ScsbetaA, Succinate--CoA ligase in Drosophila melanogaster [A0A0B4JCW4]

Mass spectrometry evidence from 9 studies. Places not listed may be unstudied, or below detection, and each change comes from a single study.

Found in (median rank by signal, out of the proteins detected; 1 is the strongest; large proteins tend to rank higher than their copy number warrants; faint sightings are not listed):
* flight muscle — #49 of 2200 (1 study)
* head — #120 of 5100 (2 studies, 110 to 120)
* whole body — #180 of 4300 (2 studies, 88 to 270)
* prepupa — #270 of 6900 (1 study)
* embryo — #160 of 1600 (1 study)
* larva — #440 of 5100 (2 studies, 170 to 720)

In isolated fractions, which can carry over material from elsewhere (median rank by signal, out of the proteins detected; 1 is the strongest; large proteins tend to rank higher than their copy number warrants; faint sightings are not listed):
* brain, mitochondria — #79 of 2000 (1 study)

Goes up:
* POLγ exonuclease-deficient mtDNA mutator vs tamas wild-type control, in fat body of third instar Drosophila melanogaster larvae: 1.7x (n=4)

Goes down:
* salm knockdown vs wild type, in indirect flight muscles of adult Drosophila melanogaster: 2.3x (n=2)

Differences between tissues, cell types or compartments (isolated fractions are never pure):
* jump muscle vs flight muscle, in Drosophila melanogaster: 10x lower (n=2)